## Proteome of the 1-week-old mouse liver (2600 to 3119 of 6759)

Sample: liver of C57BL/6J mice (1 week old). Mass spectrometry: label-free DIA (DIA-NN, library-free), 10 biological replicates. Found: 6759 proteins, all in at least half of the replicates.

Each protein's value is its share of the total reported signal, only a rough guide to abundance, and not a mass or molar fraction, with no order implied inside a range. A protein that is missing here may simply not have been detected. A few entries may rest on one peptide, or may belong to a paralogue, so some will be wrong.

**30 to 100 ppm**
  Abcb8
  Abhd16a
  Acad12
  Ada
  Afg3l1
  Babam2
  Cd2ap
  Cstf1
  Cul4a
  Cybb
  Dap3
  Dnajc1
  Epdr1
  Epn1
  Farp1
  Fcer1g
  Flii
  G6pc1
  Galnt2
  Gga1
  Ghitm
  Gmpr
  Gpam
  H2bc26/H2bu2
  Iba57
  Ighg2b
  Insr
  Limd1
  Map3k12
  Me2
  Mipep
  Mob1b/Mob1a
  Mrpl46
  Mrpl49
  Mrps15
  Mrps7
  mt-Co3
  Naa50
  Necap1
  Nt5c2
  Oplah
  Oxa1l
  Parva
  Plk1
  Plscr1
  Pnn
  Ppp2r5a
  Ppp6r3
  Prpf31
  Prpf6
  Prune1
  Ptprc
  Rap1a
  Rbm25
  Sec16b
  Serpina3n
  Serpind1
  Serping1
  Slmap
  Smap1
  Smarcc2
  Snw1
  Ssrp1
  Stxbp2
  Sun2
  Tap1
  Tbcb
  Thop1
  Tmem232
  Tmx4
  Tnks1bp1
  Tomm6
  Trav14d-1
  Trip6
  Uba6
  Ublcp1
  Ubtf
  Ugdh
  Wdr77
  Zc3h15
  Zdbf2

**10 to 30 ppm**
  Aak1
  Aarsd1
  Abcb4
  Abcf3
  Abhd12
  Abhd3
  Abi1
  Abraxas2
  Acbd3
  Acss2
  Adgre1
  Adtrp
  Afdn
  Agfg2
  Ago2
  Agps
  Aip
  Akap1
  Akr1c12
  Akt1
  Akt1s1
  Alg11
  Alg2
  Alox5ap
  Ampd2
  Ank3
  Anxa11
  Ap3m1
  Ap3m2
  Apoc4
  Aqr
  Araf
  Arfip1
  Arhgef1
  Armc1
  Aspg
  Aspscr1
  Atg7
  Atp6v0a1
  Atxn2
  Baat
  Bacc1
  Bag1
  Bccip
  Bcs1l
  Bet1
  Bgn
  Bhmt2
  Bicra
  Bid
  Bsn
  C5
  Ca14
  Camk2d
  Capg
  Capn1
  Cavin1
  Ccdc124
  Cd1d1
  Cdkn2aip
  Cds2
  Ceacam1
  Celf2
  Cert1
  Ces1e
  Ces2f
  Cfdp1
  Chmp3
  Chtop
  Clcc1
  Clu
  Cmpk2
  Cmtr1
  Cnpy4
  Col6a2
  Commd2
  Cox7a2l
  Cpsf7
  Cpt1b
  Creb1
  Creld1
  Crtap
  Csnk1a1
  Cstf2
  Ctbp1
  Ctps1
  Cul5
  Cyp2c54
  Cyp2c65
  Cyp2c67
  Cyp4v2
  Dab2
  Dctn1
  Dctn3
  Ddc
  Ddx23
  Ddx42
  Deptor
  Dhodh
  Dhrs13
  Dkc1
  Dmac2l
  Dnajb1
  Dnajc13
  Dnajc7
  Dnmt1
  Dpp9
  Dsc2
  Dut
  Dync1li2
  Edc4
  Eif2b3
  Eif2b4
  Elac2
  Elp1
  Emc4
  Emc6
  Emd
  Enpep
  Ephb1
  Ephb3
  Esyt1
  Etfrf1
  Fadd
  Faf1
  Fam210b
  Fam234a
  Fam3c
  Fam98a
  Fbln1
  Fdft1
  Fkbp9
  Fmo4
  Fndc3a
  Fryl
  Fyttd1
  Gadd45gip1
  Gak
  Gar1
  Gatd1
  Gbp9
  Gch1
  Gfm2
  Ggct
  Gja3
  Glyr1
  Gmppa
  Gng5
  Golga2
  Golga4
  Golim4
  Gria2
  Gsn
  Gstm3
  Gucy1a1
  Guk1
  Gvin1
  Gys1
  H2ac20/Hist2h2aa1
  Hat1
  Hcls1
  Hdgfl2
  Hdhd5
  Herc4
  Hook3
  Hpn
  Hsd17b7
  Hspa4l
  Hspg2
  Htra2
  Ifi204
  Igf2bp2
  Ik
  Impdh1
  Irf3
  Isca2
  Itgav
  Itgb2
  Itgb5
  Itih3
  Itpr3
  Itsn1
  Jagn1
  Jpt2
  Kcnc2
  Kdsr
  Klc4
  Kpna2
  Kpna4
  Krt14
  Krt7
  Ktn1
  L2hgdh
  Lamtor1
  Lamtor5
  Larp4
  Larp4b
  Ldah
  Letmd1
  Lman2l
  Lnpep
  Lrrc40
  Lrrfip1
  Luc7l3
  Lzic
  Macrod1
  Malt1
  Manba
  Map2k3
  Map2k4
  Mapk9
  Mapkapk2
  Mboat7
  Mcu
  Me1
  Mindy1
  Mki67
  Mocs1
  Mocs2
  Mpi
  Mrpl10
  Mrpl14
  Mrpl15
  Mrpl16
  Mrpl19
  Mrpl2
  Mrpl24
  Mrpl3
  Mrpl37
  Mrpl39
  Mrpl4
  Mrpl40
  Mrpl41
  Mrpl44
  Mrpl45
  Mrpl55
  Mrps17
  Mrps18b
  Mrps18c
  Mrps24
  Mrps26
  Mrps30
  Mrps31
  Mrps35
  Mrps6
  Msmo1
  Mthfsl
  Mtor
  Mtrex
  Mtus1
  Mvk
  Myef2
  Myh10
  Myo18a
  Myo1b
  Naa10
  Naa25
  Nae1
  Naglu
  Napg
  Ncald
  Nck1
  Nckap1
  Necap2
  Neu1
  Nfib
  Nhlrc2
  Nme3
  Nmt2
  Nolc1
  Nop16
  Nub1
  Nudt12
  Nudt9
  Nup210
  Nup98
  Ociad2
  Odr4
  Opa3
  Osbpl1a
  Osbpl9
  Oxct1
  Oxnad1
  P2rx4
  Pacsin3
  Palmd
  Papss1
  Pbdc1
  Pcdh1
  Pcnp
  Pdk1
  Pea15
  Pef1
  Pelo
  Pemt
  Pex1
  Pex11g
  Pex16
  Pex5
  Pgap1
  Pigk
  Pigs
  Pkp2
  Plxna4
  Pml
  Pnkp
  Polr2b
  Polr3f
  Pon2
  Ppm1k
  Ppp2r2a
  Ppp2r5d
  Ppp5c
  Ppt1
  Prkag1
  Prkcd
  Prkra
  Prmt9
  Prorsd1
  Prpf3
  Prph
  Ptpn1
  Ptpn11
  Ptprf
  Ptprs
  Pxn
  Pycr2
  Uncharacterized protein C1orf50 homolog (Q5EBG8)
  UPF0598 protein C8orf82 homolog (Q8VE95)
  Rabif
  Rad21
  Rap1gds1
  Rbbp4
  Rbm17
  Rbm47
  Rbpms
  Rhot2
  Rnf114
  Rock2
  Rpa1
  Rpe
  Rraga
  Rragc
  Rras
  Rufy1
  Sart3
  Sccpdh
  Sco2
  Scrn3
  Sec16a
  Sel1l
  Selenof
  Selenoo
  Selenot
  Serhl
  Setd3
  Sf3b4
  Sfxn3
  Sh3glb1
  Shc1
  Sirt2
  Slc12a1
  Slc12a7
  Slc16a7
  Slc22a1
  Slc22a26
  Slc33a1
  Slc4a1
  Slc6a13
  Slc9c1
  Smad2
  Smpd2
  Smyd5
  Snap29
  Snf8
  Sntb2
  Snx4
  Sorbs3
  Src
  Srsf11
  Stab1
  Stau1
  Stfa3
  Stk4
  Strn
  Strn3
  Stx4
  Stx7
  Sugt1
  Sult2a8
  Supt16h
  Supt4h1a/Supt4h1b
  Supt5h
  Svil
  Tap2
  Tapbpl
  Tbcel
  Tbrg4
  Them4
  Thoc3
  Thumpd3
  Tiprl
  Tjp2
  Tmem120a
  Tmem126a
  Tmem167a
  Tmem19
  Tmem254
  Tmem97
  Tmx3
  Tns1
  Tnxb
  Tomm7
  Top2b
  Tor1b
  Trappc5
  Trip12
  Trnt1
  Tsg101
  Uba5
  Ube2h
  Ubqln2
  Ubxn4
  Uevld
  Ufsp2
  Utrn
  Vcam1
  Vps26b
  Vps36
  Wasl
  Wbp11
  Wbp2
  Xpnpep3
  Xpo7
  Yes1
  Yif1b
  Yme1l1
  Ythdf3
  Zwint